Equus caballus Splicing factor U2AF subunit (U2AF2)

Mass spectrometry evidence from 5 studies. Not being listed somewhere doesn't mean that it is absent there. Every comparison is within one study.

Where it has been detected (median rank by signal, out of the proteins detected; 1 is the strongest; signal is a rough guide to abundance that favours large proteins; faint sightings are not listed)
* endometrium	#610 of 2000 (1 study)
* myofibroblasts	#860 of 3200 (1 study)
* articular cartilage	#1100 of 3000 (1 study)
* superficial digital flexor tendon	#2100 of 4600 (1 study)
* right atrium	#2200 of 4800 (1 study)
* left atrium	#2200 of 4500 (1 study)
* right ventricle	#2200 of 4600 (1 study)
* left ventricle	#2300 of 4500 (1 study)
* common digital extensor tendon	#2200 of 3800 (1 study)
* deep digital flexor tendon	#2500 of 3900 (1 study)